**Mb21d2 – Nucleotidyltransferase MB21D2 in Rattus norvegicus**

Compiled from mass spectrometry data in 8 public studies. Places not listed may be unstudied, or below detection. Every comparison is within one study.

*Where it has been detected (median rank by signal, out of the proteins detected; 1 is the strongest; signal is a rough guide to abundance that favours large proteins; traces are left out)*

frontal cortex: rank 1900 of 4800 (1 study)
cerebellum molecular layer: rank 2700 of 5100 (1 study)
hippocampus: rank 4000 of 8500 (2 studies, 3900 to 4000)
cerebellar white matter: rank 3000 of 4900 (1 study)
spinal cord: rank 4000 of 7100 (1 study)
kidney: rank 4600 of 7600 (2 studies, 4300 to 4900)
primitive heart tube: rank 4700 of 7100 (1 study)